**Phosphatidylinositol and phosphoinositide species in mouse white adipose tissue**

White adipose tissue was collected from perfused 8-week-old male C57BL/6J mice and snap-frozen. Phosphatidylinositol (PI) and its phosphorylated forms (PIPs) were extracted with acidified solvent and methylated on their phosphates. The species were separated by supercritical fluid chromatography and quantified by tandem mass spectrometry. Fat tissue consists mostly of stored triglyceride, so it contains relatively little membrane lipid.

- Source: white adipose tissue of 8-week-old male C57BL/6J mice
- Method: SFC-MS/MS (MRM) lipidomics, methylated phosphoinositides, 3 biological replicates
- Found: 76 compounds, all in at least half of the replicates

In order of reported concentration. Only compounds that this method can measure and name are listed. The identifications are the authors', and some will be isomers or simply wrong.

| rank | compound | seen in |
| --- | --- | --- |
| 1 | PI 32:0 | 3/3 |
| 2 | PI 38:4 | 3/3 |
| 3 | PI 34:1 | 3/3 |
| 4 | PI 34:2 | 3/3 |
| 5 | PI 34:0 | 3/3 |
| 6 | PI 36:4 | 2/3 |
| 7 | PI 32:2 | 3/3 |
| 8 | PI 38:5 | 3/3 |
| 9 | PI 36:1 | 3/3 |
| 10 | PI 38:2 | 3/3 |
| 11 | PI 32:1 | 3/3 |
| 12 | PI 36:3 | 2/3 |
| 13 | PI 36:2 | 3/3 |
| 14 | PIP2(4,5) 38:4 | 3/3 |
| 15 | PIP 38:4 | 3/3 |
| 16 | PI 36:0 | 3/3 |
| 17 | PIP 36:3 | 3/3 |
| 18 | PIP 34:2 | 3/3 |
| 19 | PI 36:6 | 2/3 |
| 20 | PIP 34:1 | 3/3 |
| 21 | PIP 36:4 | 3/3 |
| 22 | PIP 36:2 | 3/3 |
| 23 | PIP 32:0 | 3/3 |
| 24 | PIP 38:3 | 3/3 |
| 25 | PIP 38:5 | 3/3 |
| 26 | PIP2(4,5) 38:5 | 3/3 |
| 27 | PIP2(3,5) 38:4 | 3/3 |
| 28 | PIP2(4,5) 36:3 | 3/3 |
| 29 | PIP 32:1 | 3/3 |
| 30 | PIP 34:0 | 3/3 |
| 31 | PIP 32:2 | 3/3 |
| 32 | PIP 36:5 | 3/3 |
| 33 | PIP 38:6 | 3/3 |
| 34 | PIP 36:0 | 3/3 |
| 35 | PIP 38:2 | 3/3 |
| 36 | PIP2(3,4) 38:4 | 3/3 |
| 37 | PIP 40:5 | 3/3 |
| 38 | PIP 40:4 | 3/3 |
| 39 | PIP 40:7 | 3/3 |
| 40 | PIP 40:3 | 3/3 |
| 41 | PIP 36:6 | 3/3 |
| 42 | PIP2(3,5) 38:3 | 3/3 |
| 43 | PIP2(3,5) 36:3 | 3/3 |
| 44 | PIP2(4,5) 36:5 | 3/3 |
| 45 | PIP3 38:4 | 3/3 |
| 46 | PIP2(3,4) 36:3 | 3/3 |
| 47 | PIP2(4,5) 32:2 | 3/3 |
| 48 | PIP3 38:3 | 3/3 |
| 49 | PIP3 32:0 | 3/3 |
| 50 | PIP2(4,5) 36:6 | 3/3 |
| 51 | PIP3 36:2 | 3/3 |
| 52 | PIP2(3,5) 36:5 | 3/3 |
| 53 | PIP3 34:2 | 3/3 |
| 54 | PIP3 38:5 | 3/3 |
| 55 | PIP3 40:6 | 3/3 |
| 56 | PIP2(3,5) 40:7 | 3/3 |
| 57 | PIP3 32:1 | 3/3 |
| 58 | PIP2 32:1 | 3/3 |
| 59 | PIP3 34:1 | 3/3 |
| 60 | PIP3 32:2 | 3/3 |
| 61 | PIP3 36:3 | 3/3 |
| 62 | PIP3 38:2 | 3/3 |
| 63 | PIP2(3,4) 40:7 | 3/3 |
| 64 | PIP3 38:6 | 3/3 |
| 65 | PIP2(3,4) 36:6 | 3/3 |
| 66 | PIP2(3,4) 36:5 | 3/3 |
| 67 | PIP3 40:7 | 3/3 |
| 68 | PIP3 36:1 | 2/3 |
| 69 | PIP3 36:0 | 3/3 |
| 70 | PIP3 34:0 | 3/3 |
| 71 | PIP2 32:2 | 3/3 |
| 72 | PIP3 40:3 | 3/3 |
| 73 | PIP3 40:4 | 2/3 |
| 74 | PIP3 36:5 | 2/3 |
| 75 | PIP3 40:5 | 2/3 |
| 76 | PIP2(3,5) 32:2 | 3/3 |

Species with shorter chains lead the list: PI 32:0, PI 34:1, PI 34:2 and PI 34:0 rank alongside PI 38:4. This fits the palmitate, oleate and linoleate-rich fatty acid pool of adipose tissue. Phosphorylated species make up a small share of the total amount, and PIP3 species appear only at trace levels.